PLA2G4A – Phospholipase A2 in Sus scrofa

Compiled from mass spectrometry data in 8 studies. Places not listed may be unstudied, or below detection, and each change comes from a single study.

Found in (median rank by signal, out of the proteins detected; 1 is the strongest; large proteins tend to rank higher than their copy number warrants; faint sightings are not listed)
anterior pituitary cells — no. 1500 of 6400 (1 study)
endometrium — no. 2100 of 5100 (1 study)
lung — no. 2100 of 4600 (1 study)
pancreas — no. 2800 of 6900 (1 study)
cecum — no. 2300 of 3500 (1 study)
right ventricle — no. 2800 of 5000 (1 study)
pituitary gland — no. 3200 of 6400 (1 study)
left atrium — no. 3100 of 5200 (1 study)
right atrium — no. 3300 of 5200 (1 study)
left ventricle — no. 3500 of 5000 (1 study)
liver — no. 3900 of 5600 (1 study)

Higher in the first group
born to hyperglycemic mothers vs born to normoglycemic mothers — liver of 3-day-old wild-type piglets — 1.6-fold (n=9)